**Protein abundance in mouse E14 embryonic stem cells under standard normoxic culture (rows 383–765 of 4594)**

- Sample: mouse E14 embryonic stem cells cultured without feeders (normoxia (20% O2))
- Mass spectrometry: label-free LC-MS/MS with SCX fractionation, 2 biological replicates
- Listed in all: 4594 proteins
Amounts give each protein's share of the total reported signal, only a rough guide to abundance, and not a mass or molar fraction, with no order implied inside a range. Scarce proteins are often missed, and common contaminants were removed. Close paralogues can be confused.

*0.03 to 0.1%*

| Gene | Accession | Protein name |
| --- | --- | --- |
| Actl6a | Q9Z2N8 | Actin-like protein 6A |
| Actn1 | Q7TPR4 | Alpha-actinin-1 |
| Actr3 | Q99JY9 | Actin-related protein 3 |
| Akr1a1 | Q9JII6 | Aldo-keto reductase family 1 member A1 |
| Alyref/Alyref2 | O08583 | THO complex subunit 4 |
| Anp32b | Q9EST5 | Acidic leucine-rich nuclear phosphoprotein 32 family member B |
| Anp32e | P97822 | Acidic leucine-rich nuclear phosphoprotein 32 family member E |
| Apex1 | P28352 | DNA repair nuclease/redox regulator APEX1 |
| Api5 | O35841 | Apoptosis inhibitor 5 |
| Atp1a1 | Q8VDN2 | Sodium/potassium-transporting ATPase subunit alpha-1 |
| Atp2a2 | O55143 | Sarcoplasmic/endoplasmic reticulum calcium ATPase 2 |
| Banf1 | O54962 | Barrier-to-autointegration factor |
| Blmh | Q8R016 | Bleomycin hydrolase |
| Brix1 | Q9DCA5 | Ribosome biogenesis protein BRX1 homolog |
| Ca2 | P00920 | Carbonic anhydrase 2 |
| Capza1 | P47753 | F-actin-capping protein subunit alpha-1 |
| Cbx5 | Q61686 | Chromobox protein homolog 5 |
| Cdc37 | Q61081 | Hsp90 co-chaperone Cdc37 |
| Ciapin1 | Q8WTY4 | Anamorsin |
| Cs | Q9CZU6 | Citrate synthase, mitochondrial |
| Cth | Q8VCN5 | Cystathionine gamma-lyase |
| Dars1 | Q922B2 | Aspartate--tRNA ligase, cytoplasmic |
| Dbi | P31786 | Acyl-CoA-binding protein |
| Ddb1 | Q3U1J4 | DNA damage-binding protein 1 |
| Ddx17 | Q501J6 | Probable ATP-dependent RNA helicase DDX17 |
| Ddx18 | Q8K363 | ATP-dependent RNA helicase DDX18 |
| Ddx46 | Q569Z5 | Probable ATP-dependent RNA helicase DDX46 |
| Ddx6 | P54823 | Probable ATP-dependent RNA helicase DDX6 |
| Dek | Q7TNV0 | Protein DEK |
| Dhx15 | O35286 | ATP-dependent RNA helicase DHX15 |
| Dkc1 | Q9ESX5 | H/ACA ribonucleoprotein complex subunit DKC1 |
| Dnajc7 | Q9QYI3 | DnaJ homolog subfamily C member 7 |
| Dnmt3b | O88509 | DNA (cytosine-5)-methyltransferase 3B |
| Dpp3 | Q99KK7 | Dipeptidyl peptidase 3 |
| Ehd1 | Q9WVK4 | EH domain-containing protein 1 |
| Eif2s1 | Q6ZWX6 | Eukaryotic translation initiation factor 2 subunit 1 |
| Eif3g | Q9Z1D1 | Eukaryotic translation initiation factor 3 subunit G |
| Eif3j2/Eif3j1 | Q66JS6 | Eukaryotic translation initiation factor 3 subunit J-B |
| Eif3k | Q9DBZ5 | Eukaryotic translation initiation factor 3 subunit K |
| Eif3m | Q99JX4 | Eukaryotic translation initiation factor 3 subunit M |
| Eif4a3 | Q91VC3 | Eukaryotic initiation factor 4A-III |
| Eif4b | Q8BGD9 | Eukaryotic translation initiation factor 4B |
| Eif4h | Q9WUK2 | Eukaryotic translation initiation factor 4H |
| Eif5 | P59325 | Eukaryotic translation initiation factor 5 |
| Elavl1 | P70372 | ELAV-like protein 1 |
| Farsa | Q8C0C7 | Phenylalanine--tRNA ligase alpha subunit |
| Fen1 | P39749 | Flap endonuclease 1 |
| Fkbp3 | Q62446 | Peptidyl-prolyl cis-trans isomerase FKBP3 |
| Fscn1 | Q61553 | Fascin |
| Ftsj3 | Q9DBE9 | pre-rRNA 2'-O-ribose RNA methyltransferase FTSJ3 |
| Fxr1 | Q61584 | RNA-binding protein FXR1 |
| Gcn1 | E9PVA8 | Stalled ribosome sensor GCN1 |
| Gnl3 | Q8CI11 | Guanine nucleotide-binding protein-like 3 |
| Gspt1/Gspt2 | Q8R050 | Eukaryotic peptide chain release factor GTP-binding subunit ERF3A |
| Gsta4 | P24472 | Glutathione S-transferase A4 |
| Gtpbp4 | Q99ME9 | GTP-binding protein 4 |
| Hcfc1 | Q61191 | Host cell factor 1 |
| Hdac1 | O09106 | Histone deacetylase 1 |
| Hdlbp | Q8VDJ3 | Vigilin |
| Heatr1 | G3X9B1 | HEAT repeat-containing protein 1 |
| Hells | Q60848 | Lymphocyte-specific helicase |
| Hmgcs1 | Q8JZK9 | Hydroxymethylglutaryl-CoA synthase, cytoplasmic |
| Hyou1 | Q9JKR6 | Hypoxia up-regulated protein 1 |
| Ilf3 | Q9Z1X4 | Interleukin enhancer-binding factor 3 |
| Immt | Q8CAQ8 | MICOS complex subunit Mic60 |
| Lin28a | Q8K3Y3 | Protein lin-28 homolog A |
| Map4 | P27546 | Microtubule-associated protein 4 |
| Mapk1 | P63085 | Mitogen-activated protein kinase 1 |
| Mars1 | Q68FL6 | Methionine--tRNA ligase, cytoplasmic |
| Mcm6 | P97311 | DNA replication licensing factor MCM6 |
| Mdh1 | P14152 | Malate dehydrogenase, cytoplasmic |
| Mdn1 | J3QMC5 | Midasin |
| Mki67 | E9PVX6 | Proliferation marker protein Ki-67 |
| Mthfd1l | Q3V3R1 | Monofunctional C1-tetrahydrofolate synthase, mitochondrial |
| Myl6 | Q60605 | Myosin light polypeptide 6 |
| Nampt | Q99KQ4 | Nicotinamide phosphoribosyltransferase |
| Nedd4 | P46935 | E3 ubiquitin-protein ligase NEDD4 |
| Nifk | Q91VE6 | MKI67 FHA domain-interacting nucleolar phosphoprotein |
| Nolc1 | E9Q5C9 | Nucleolar and coiled-body phosphoprotein 1 |
| Nono | Q99K48 | Non-POU domain-containing octamer-binding protein |
| Npepps | Q11011 | Puromycin-sensitive aminopeptidase |
| Nsfl1c | Q9CZ44 | NSFL1 cofactor p47 |
| Numa1 | E9Q7G0 | Nuclear mitotic apparatus protein 1 |
| Nup98 | Q6PFD9 | Nuclear pore complex protein Nup98-Nup96 |
| Pak2 | Q8CIN4 | Serine/threonine-protein kinase PAK 2 |
| Pdap1 | Q3UHX2 | 28 kDa heat- and acid-stable phosphoprotein |
| Pdhb | Q9D051 | Pyruvate dehydrogenase E1 component subunit beta, mitochondrial |
| Pes1 | Q9EQ61 | Pescadillo homolog |
| Phb2 | O35129 | Prohibitin-2 |
| Ppib | P24369 | Peptidyl-prolyl cis-trans isomerase B |
| Psma1 | Q9R1P4 | Proteasome subunit alpha type-1 |
| Psma4 | Q9R1P0 | Proteasome subunit alpha type-4 |
| Psmc4 | P54775 | 26S proteasome regulatory subunit 6B |
| Psmc5 | P62196 | 26S proteasome regulatory subunit 8 |
| Psmd12 | Q9D8W5 | 26S proteasome non-ATPase regulatory subunit 12 |
| Psme3 | P61290 | Proteasome activator complex subunit 3 |
| Rab7a | P51150 | Ras-related protein Rab-7a |
| Rae1 | Q8C570 | mRNA export factor |
| Raly | Q64012 | RNA-binding protein Raly |
| Rbm3 | O89086 | RNA-binding protein 3 |
| Rbm39 | Q8VH51 | RNA-binding protein 39 |
| Rbm8a | Q9CWZ3 | RNA-binding protein 8A |
| Rbmxl1 | Q91VM5 | RNA binding motif protein, X-linked-like-1 |
| Rbmxl2 | Q9DAE2 |  |
| Rcc1 | Q8VE37 | Regulator of chromosome condensation |
| Rpl26 | P61255 | Large ribosomal subunit protein uL24 |
| Rpl35a | O55142 | Large ribosomal subunit protein eL33 |
| Rpl36 | P47964 | Large ribosomal subunit protein eL36 |
| Rpn1 | Q91YQ5 | Dolichyl-diphosphooligosaccharide--protein glycosyltransferase subunit 1 |
| Rps15 | P62843 | Small ribosomal subunit protein uS19 |
| Rps20 | P60867 | Small ribosomal subunit protein uS10 |
| Rps27l | Q6ZWY3 | Small ribosomal subunit protein eS27-like |
| Ruvbl2 | Q9WTM5 | RuvB-like 2 |
| Sae1 | Q9R1T2 | SUMO-activating enzyme subunit 1 |
| Safb | D3YXK2 | Scaffold attachment factor B1 |
| Sall4 | Q8BX22 | Sal-like protein 4 |
| Sars1 | P26638 | Serine--tRNA ligase, cytoplasmic |
| Sf3b1 | Q99NB9 | Splicing factor 3B subunit 1 |
| Sf3b2 | Q3UJB0 | Splicing factor 3B subunit 2 |
| Sf3b3 | Q921M3 | Splicing factor 3B subunit 3 |
| Smc2 | Q8CG48 | Structural maintenance of chromosomes protein 2 |
| Snd1 | Q78PY7 | Staphylococcal nuclease domain-containing protein 1 |
| Snrpd2 | P62317 | Small nuclear ribonucleoprotein Sm D2 |
| Snrpd3 | P62320 | Small nuclear ribonucleoprotein Sm D3 |
| Spr | Q64105 | Sepiapterin reductase |
| Sptbn1 | Q62261 | Spectrin beta chain, non-erythrocytic 1 |
| Srpk1 | O70551 | SRSF protein kinase 1 |
| Srrt | Q99MR6 | Serrate RNA effector molecule homolog |
| Srsf1 | Q6PDM2 | Serine/arginine-rich splicing factor 1 |
| Srsf2 | Q62093 | Serine/arginine-rich splicing factor 2 |
| Srsf3 | P84104 | Serine/arginine-rich splicing factor 3 |
| Sub1 | P11031 | Activated RNA polymerase II transcriptional coactivator p15 |
| Sugt1 | Q9CX34 | Protein SGT1 homolog |
| Supt16h | Q920B9 | FACT complex subunit SPT16 |
| Supt5h | O55201 | Transcription elongation factor SPT5 |
| Tcea1 | P10711 | Transcription elongation factor A protein 1 |
| Timm13 | P62075 | Mitochondrial import inner membrane translocase subunit Tim13 |
| Tmpo | Q61033 | Lamina-associated polypeptide 2, isoforms alpha/zeta |
| Tomm34 | Q9CYG7 | Mitochondrial import receptor subunit TOM34 |
| Top1 | Q04750 | DNA topoisomerase 1 |
| Tpp2 | Q64514 | Tripeptidyl-peptidase 2 |
| Trap1 | Q9CQN1 | Heat shock protein 75 kDa, mitochondrial |
| Trip11 | E9Q512 | Thyroid hormone receptor interactor 11 |
| Tsr1 | Q5SWD9 | Pre-rRNA-processing protein TSR1 homolog |
| Tubb2b | Q9CWF2 | Tubulin beta-2B chain |
| Ubap2 | Q91VX2 | Ubiquitin-associated protein 2 |
| Ube2c | Q9D1C1 | Ubiquitin-conjugating enzyme E2 C |
| Ube2i | P63280 | SUMO-conjugating enzyme UBC9 |
| Ubtf | P25976 | Nucleolar transcription factor 1 |
| Umps | P13439 | Uridine 5'-monophosphate synthase |
| Uqcrc1 | Q9CZ13 | Cytochrome b-c1 complex subunit 1, mitochondrial |
| Uqcrc2 | Q9DB77 | Cytochrome b-c1 complex subunit 2, mitochondrial |
| Utf1 | Q6J1H4 | Undifferentiated embryonic cell transcription factor 1 |
| Vars1 | Q9Z1Q9 | Valine--tRNA ligase |
| Vcl | Q64727 | Vinculin |
| Wars1 | P32921 | Tryptophan--tRNA ligase, cytoplasmic |
| Wdr1 | O88342 | WD repeat-containing protein 1 |
| Wdr12 | Q9JJA4 | Ribosome biogenesis protein WDR12 |
| Ywhab | Q9CQV8 | 14-3-3 protein beta/alpha |
| Znrd2 | P56873 | Protein ZNRD2 |

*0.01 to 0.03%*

| Gene | Protein id | Name |
| --- | --- | --- |
| Abcf1 | Q6P542 | ATP-binding cassette sub-family F member 1 |
| Acadm | P45952 | Medium-chain specific acyl-CoA dehydrogenase, mitochondrial |
| Acat2 | Q8CAY6 | Acetyl-CoA acetyltransferase, cytosolic |
| Actr2 | P61161 | Actin-related protein 2 |
| Adsl | P54822 | Adenylosuccinate lyase |
| Aimp2 | Q8R3V2 | Aminoacyl tRNA synthase complex-interacting multifunctional protein 2 |
| Akap8 | Q9DBR0 | A-kinase anchor protein 8 |
| Aldh9a1 | Q9JLJ2 | 4-trimethylaminobutyraldehyde dehydrogenase |
| Anln | Q8K298 | Anillin |
| Ap1b1 | O35643 | AP-1 complex subunit beta-1 |
| Ass1 | P16460 | Argininosuccinate synthase |
| Atp5pf | P97450 | ATP synthase peripheral stalk subunit F6, mitochondrial |
| Atp6v1b2 | P62814 | V-type proton ATPase subunit B, brain isoform |
| Atxn2l | Q7TQH0 | Ataxin-2-like protein |
| Baz1b | Q9Z277 | Tyrosine-protein kinase BAZ1B |
| Bccip | Q9CWI3 | BRCA2 and CDKN1A-interacting protein |
| Bms1 | Q6PGF5 | BMS1 homolog, ribosome assembly protein (Yeast) |
| Bub3 | Q9WVA3 | Mitotic checkpoint protein BUB3 |
| Bzw1 | Q9CQC6 | eIF5-mimic protein 2 |
| Cap1 | P40124 | Adenylyl cyclase-associated protein 1 |
| Capza2 | P47754 | F-actin-capping protein subunit alpha-2 |
| Capzb | P47757 | F-actin-capping protein subunit beta |
| Cars1 | Q9ER72 | Cysteine--tRNA ligase, cytoplasmic |
| Cbx1 | P83917 | Chromobox protein homolog 1 |
| Cdk1 | P11440 | Cyclin-dependent kinase 1 |
| Chordc1 | Q9D1P4 | Cysteine and histidine-rich domain-containing protein 1 |
| Ckap5 | A2AGT5 | Cytoskeleton-associated protein 5 |
| Cnbp | P53996 | CCHC-type zinc finger nucleic acid binding protein |
| Cndp2 | Q9D1A2 | Cytosolic non-specific dipeptidase |
| Copa | Q8CIE6 | Coatomer subunit alpha |
| Copb2 | O55029 | Coatomer subunit beta' |
| Cops2 | P61202 | COP9 signalosome complex subunit 2 |
| Cops4 | O88544 | COP9 signalosome complex subunit 4 |
| Coro1c | Q9WUM4 | Coronin-1C |
| Cox4i1 | P19783 | Cytochrome c oxidase subunit 4 isoform 1, mitochondrial |
| Cox5a | P12787 | Cytochrome c oxidase subunit 5A, mitochondrial |
| Cpsf6 | Q6NVF9 | Cleavage and polyadenylation specificity factor subunit 6 |
| Crip2 | Q9DCT8 | Cysteine-rich protein 2 |
| Csnk2b | P67871 | Casein kinase II subunit beta |
| Ctbp2 | P56546 | C-terminal-binding protein 2 |
| Ctps1 | P70698 | CTP synthase 1 |
| Ctsd | P18242 | Cathepsin D |
| Dazap1 | Q9JII5 | DAZ-associated protein 1 |
| Ddx19a | Q61655 | ATP-dependent RNA helicase DDX19A |
| Ddx27 | Q921N6 | Probable ATP-dependent RNA helicase DDX27 |
| Ddx42 | Q810A7 | ATP-dependent RNA helicase DDX42 |
| Dhfr | P00375 | Dihydrofolate reductase |
| Dimt1 | Q9D0D4 | Dimethyladenosine transferase |
| Dis3 | Q9CSH3 | Exosome complex exonuclease RRP44 |
| Dlat | Q8BMF4 | Dihydrolipoyllysine-residue acetyltransferase component of pyruvate dehydrogenase complex, mitochondrial |
| Dld | O08749 | Dihydrolipoyl dehydrogenase, mitochondrial |
| Dnaja2 | Q9QYJ0 | DnaJ homolog subfamily A member 2 |
| Dnmt1 | P13864 | DNA (cytosine-5)-methyltransferase 1 |
| Dnmt3l | Q9CWR8 | DNA (cytosine-5)-methyltransferase 3-like |
| Dppa5a/Dppa5b | Q9CQS7 | Developmental pluripotency-associated protein 5A |
| Drg1 | P32233 | Developmentally-regulated GTP-binding protein 1 |
| Eif3e | P60229 | Eukaryotic translation initiation factor 3 subunit E |
| Eif3f | Q9DCH4 | Eukaryotic translation initiation factor 3 subunit F |
| Eif3h | Q91WK2 | Eukaryotic translation initiation factor 3 subunit H |
| Eif4g2 | Q62448 | Eukaryotic translation initiation factor 4 gamma 2 |
| Eif5b | Q05D44 | Eukaryotic translation initiation factor 5B |
| Enah | Q03173 | Protein enabled homolog |
| Eps8 | Q08509 | Epidermal growth factor receptor kinase substrate 8 |
| Etfa | Q99LC5 | Electron transfer flavoprotein subunit alpha, mitochondrial |
| Fabp5 | Q05816 | Fatty acid-binding protein 5 |
| Fdps | Q920E5 | Farnesyl pyrophosphate synthase |
| Fh | P97807 | Fumarate hydratase, mitochondrial |
| Fkbp1a | P26883 | Peptidyl-prolyl cis-trans isomerase FKBP1A |
| Gar1 | Q9CY66 | H/ACA ribonucleoprotein complex subunit 1 |
| Get3 | O54984 | ATPase GET3 |
| Glod4 | Q9CPV4 | Glyoxalase domain-containing protein 4 |
| Gnb1 | P62874 | Guanine nucleotide-binding protein G(I)/G(S)/G(T) subunit beta-1 |
| Gpd2 | Q64521 | Glycerol-3-phosphate dehydrogenase, mitochondrial |
| Grpel1 | Q99LP6 | GrpE protein homolog 1, mitochondrial |
| Gsr | P47791 | Glutathione reductase, mitochondrial |
| Gstp1/Gstp2 | P19157 | Glutathione S-transferase P 1 |
| Gtf2i | Q9ESZ8 | General transcription factor II-I |
| Hadha | Q8BMS1 | Trifunctional enzyme subunit alpha, mitochondrial |
| Hars1 | Q61035 | Histidine--tRNA ligase, cytoplasmic |
| Hint1 | P70349 | Adenosine 5'-monophosphoramidase HINT1 |
| Hmces | Q8R1M0 | Abasic site processing protein HMCES |
| Hnrnpll | Q921F4 | Heterogeneous nuclear ribonucleoprotein L-like |
| Hnrnpr | Q8VHM5 | Heterogeneous nuclear ribonucleoprotein Q |
| Hnrnpul2 | Q00PI9 | Heterogeneous nuclear ribonucleoprotein U-like protein 2 |
| Idh1 | O88844 | Isocitrate dehydrogenase [NADP] cytoplasmic |
| Idi1 | P58044 | Isopentenyl-diphosphate Delta-isomerase 1 |
| Igf2bp3 | Q9CPN8 | Insulin-like growth factor 2 mRNA-binding protein 3 |
| Ilf2 | Q9CXY6 | Interleukin enhancer-binding factor 2 |
| Ipo7 | Q9EPL8 | Importin-7 |
| Iqgap1 | Q9JKF1 | Ras GTPase-activating-like protein IQGAP1 |
| Kif5b | Q61768 | Kinesin-1 heavy chain |
| Larp1 | Q6ZQ58 | La-related protein 1 |
| Lasp1 | Q61792 | LIM and SH3 domain protein 1 |
| Lgals1 | P16045 | Galectin-1 |
| Lig1 | P37913 | DNA ligase 1 |
| Macf1 | F7ACR9 | Actin cross-linking family 7 |
| Mapre1 | Q61166 | Microtubule-associated protein RP/EB family member 1 |
| Mat2b | Q99LB6 | Methionine adenosyltransferase 2 subunit beta |
| Metap2 | O08663 | Methionine aminopeptidase 2 |
| Mrpl12 | Q9DB15 | Large ribosomal subunit protein bL12m |
| Mrto4 | Q9D0I8 | mRNA turnover protein 4 homolog |
| Mta2 | Q9R190 | Metastasis-associated protein MTA2 |
| Mtap | Q9CQ65 | S-methyl-5'-thioadenosine phosphorylase |
| Mthfd2 | P18155 | Bifunctional methylenetetrahydrofolate dehydrogenase/cyclohydrolase, mitochondrial |
| Mtrex | Q9CZU3 | Exosome RNA helicase MTR4 |
| Myef2 | Q8C854 | Myelin expression factor 2 |
| Myh10 | Q61879 | Myosin-10 |
| Naa10 | Q9QY36 | N-alpha-acetyltransferase 10 |
| Naa50 | Q6PGB6 | N-alpha-acetyltransferase 50 |
| Nit2 | Q9JHW2 | Omega-amidase NIT2 |
| Nsf | P46460 | Vesicle-fusing ATPase |
| Nudt21 | Q9CQF3 | Cleavage and polyadenylation specificity factor subunit 5 |
| Nudt5 | Q9JKX6 | ADP-sugar pyrophosphatase |
| Nufip2 | Q5F2E7 | FMR1-interacting protein NUFIP2 |
| Nup153 | E9Q3G8 | Nuclear pore complex protein Nup153 |
| Nup50 | Q9JIH2 | Nuclear pore complex protein Nup50 |
| Nup62 | Q63850 | Nuclear pore glycoprotein p62 |
| Nup93 | Q8BJ71 | Nuclear pore complex protein Nup93 |
| Nvl | Q9DBY8 | Nuclear valosin-containing protein-like |
| Ogt | Q8CGY8 | UDP-N-acetylglucosamine--peptide N-acetylglucosaminyltransferase 110 kDa subunit |
| Ola1 | Q9CZ30 | Obg-like ATPase 1 |
| Pabpn1 | Q8CCS6 | Polyadenylate-binding protein 2 |
| Pdcd5 | P56812 | Programmed cell death protein 5 |
| Pdcd6ip | Q9WU78 | Programmed cell death 6-interacting protein |
| Pdha1 | P35486 | Pyruvate dehydrogenase E1 component subunit alpha, somatic form, mitochondrial |
| Pdlim1 | O70400 | PDZ and LIM domain protein 1 |
| Pds5a | Q6A026 | Sister chromatid cohesion protein PDS5 homolog A |
| Pfdn2 | O70591 | Prefoldin subunit 2 |
| Pfdn5 | Q9WU28 | Prefoldin subunit 5 |
| Pfdn6 | Q03958 | Prefoldin subunit 6 |
| Pitrm1 | Q8K411 | Presequence protease, mitochondrial |
| Plaa | P27612 | Phospholipase A-2-activating protein |
| Plpbp | Q9Z2Y8 | Pyridoxal phosphate homeostasis protein |
| Pnn | O35691 | Pinin |
| Pnp | P23492 | Purine nucleoside phosphorylase |
| Polr2a | P08775 | DNA-directed RNA polymerase II subunit RPB1 |
| Polr2b | Q8CFI7 | DNA-directed RNA polymerase II subunit RPB2 |
| Ppm1g | Q61074 | Protein phosphatase 1G |
| Ppp1r7 | Q3UM45 | Protein phosphatase 1 regulatory subunit 7 |
| Prep | Q9QUR6 | Prolyl endopeptidase |
| Prpf4 | Q9DAW6 | U4/U6 small nuclear ribonucleoprotein Prp4 |
| Prpf40a | Q9R1C7 | Pre-mRNA-processing factor 40 homolog A |
| Prps1 | Q9D7G0 | Ribose-phosphate pyrophosphokinase 1 |
| Prrc2c | Q3TLH4 | Protein PRRC2C |
| Psma3 | O70435 | Proteasome subunit alpha type-3 |
| Psmb3 | Q9R1P1 | Proteasome subunit beta type-3 |
| Psmd13 | Q9WVJ2 | 26S proteasome non-ATPase regulatory subunit 13 |
| Psmd3 | P14685 | 26S proteasome non-ATPase regulatory subunit 3 |
| Psmd4 | O35226 | 26S proteasome non-ATPase regulatory subunit 4 |
| Psmd6 | Q99JI4 | 26S proteasome non-ATPase regulatory subunit 6 |
| Psmd7 | P26516 | 26S proteasome non-ATPase regulatory subunit 7 |
| Pum3 | Q8BKS9 | Pumilio homolog 3 |
| Pycr2 | Q922Q4 | Pyrroline-5-carboxylate reductase 2 |
| Qdpr | Q8BVI4 | Dihydropteridine reductase |
| Raver1 | Q9CW46 | Ribonucleoprotein PTB-binding 1 |
| Rbm25 | B2RY56 | RNA-binding protein 25 |
| Rnh1 | Q91VI7 | Ribonuclease inhibitor |
| Rnmt | Q9D0L8 | mRNA cap guanine-N(7) methyltransferase |
| Rpa1 | Q8VEE4 | Replication protein A 70 kDa DNA-binding subunit |
| Rpl34 | Q9D1R9 | Large ribosomal subunit protein eL34 |
| Rpl35 | Q6ZWV7 | Large ribosomal subunit protein uL29 |
| Rpl36a | P83882 | Large ribosomal subunit protein eL42 |
| Rpl7l1 | Q9D8M4 | Large ribosomal subunit protein uL30-like 1 |
| Rps10 | P63325 | Small ribosomal subunit protein eS10 |
| Rrp12 | Q6P5B0 | RRP12-like protein |
| Rrp1b | Q91YK2 | Ribosomal RNA processing protein 1 homolog B |
| Rrs1 | Q9CYH6 | Ribosome biogenesis regulatory protein homolog |
| Sarnp | Q9D1J3 | SAP domain-containing ribonucleoprotein |
| Sdha | Q8K2B3 | Succinate dehydrogenase [ubiquinone] flavoprotein subunit, mitochondrial |
| Septin11 | Q8C1B7 | Septin-11 |
| Septin2 | P42208 | Septin-2 |
| Septin7 | O55131 | Septin-7 |
| Sf1 | Q64213 | Splicing factor 1 |
| Sfn | O70456 | 14-3-3 protein sigma |
| Skp1 | Q9WTX5 | S-phase kinase-associated protein 1 |
| Slc25a3 | Q8VEM8 | Solute carrier family 25 member 3 |
| Slc3a2 | P10852 | Amino acid transporter heavy chain SLC3A2 |
| Smarca4 | Q3TKT4 | SWI/SNF-related matrix-associated actin-dependent regulator of chromatin subfamily A member 4 |
| Smc1a | Q9CU62 | Structural maintenance of chromosomes protein 1A |
| Smc3 | Q9CW03 | Structural maintenance of chromosomes protein 3 |
| Snrpa | Q62189 | U1 small nuclear ribonucleoprotein A |
| Snrpa1 | P57784 | U2 small nuclear ribonucleoprotein A' |
| Snrpd1 | P62315 | Small nuclear ribonucleoprotein Sm D1 |
| Snrpn/Snrpb | P63163 | Small nuclear ribonucleoprotein-associated protein N |
| Snx5 | Q9D8U8 | Sorting nexin-5 |
| Srsf6 | Q3TWW8 | Serine/arginine-rich splicing factor 6 |
| Srsf7 | Q8BL97 | Serine/arginine-rich splicing factor 7 |
| Ssrp1 | Q08943 | FACT complex subunit SSRP1 |
| Stmn1 | P54227 | Stathmin |
| Stmn2 | P55821 | Stathmin-2 |
| Tcerg1 | Q8CGF7 | Transcription elongation regulator 1 |
| Tcof1 | O08784 | Treacle protein |
| Tdh | Q8K3F7 | L-threonine 3-dehydrogenase, mitochondrial |
| Thop1 | Q8C1A5 | Thimet oligopeptidase |
| Tjp2 | Q9Z0U1 | Tight junction protein 2 |
| Tomm70 | Q9CZW5 | Mitochondrial import receptor subunit TOM70 |
| Tra2b | P62996 | Transformer-2 protein homolog beta |
| Trip12 | G5E870 | E3 ubiquitin-protein ligase TRIP12 |
| Tuba1a | P68369 | Tubulin alpha-1A chain |
| Txndc17 | Q9CQM5 | Thioredoxin domain-containing protein 17 |
| Txnrd1 | Q9JMH6 | Thioredoxin reductase 1, cytoplasmic |
| U2af1 | Q9D883 | Splicing factor U2AF 35 kDa subunit |
| U2surp | Q6NV83 | U2 snRNP-associated SURP motif-containing protein |
| Uba6 | Q8C7R4 | Ubiquitin-like modifier-activating enzyme 6 |
| Ubap2l | Q80X50 | Ubiquitin-associated protein 2-like |
| Ube2k | P61087 | Ubiquitin-conjugating enzyme E2 K |
| Ube2l3 | P68037 | Ubiquitin-conjugating enzyme E2 L3 |
| Ube2v2 | Q9D2M8 | Ubiquitin-conjugating enzyme E2 variant 2 |
| Uchl3/Uchl4 | Q9JKB1 | Ubiquitin carboxyl-terminal hydrolase isozyme L3 |
| Uhrf1 | Q8VDF2 | E3 ubiquitin-protein ligase UHRF1 |
| Upp1 | P52624 | Uridine phosphorylase 1 |
| Usp10 | P52479 | Ubiquitin carboxyl-terminal hydrolase 10 |
| Usp14 | Q9JMA1 | Ubiquitin carboxyl-terminal hydrolase 14 |
| Usp5 | P56399 | Ubiquitin carboxyl-terminal hydrolase 5 |
| Usp7 | Q6A4J8 | Ubiquitin carboxyl-terminal hydrolase 7 |
| Utp14a | Q640M1 | U3 small nucleolar RNA-associated protein 14 homolog A |
| Utp15 | Q8C7V3 | U3 small nucleolar RNA-associated protein 15 homolog |
| Utp20 | Q5XG71 | Small subunit processome component 20 homolog |
| Vapa | Q9WV55 | Vesicle-associated membrane protein-associated protein A |
| Vdac3 | Q60931 | Non-selective voltage-gated ion channel VDAC3 |
| Vim | P20152 | Vimentin |
| Xpnpep1 | Q6P1B1 | Xaa-Pro aminopeptidase 1 |
| Zpr1 | Q62384 | Zinc finger protein ZPR1 |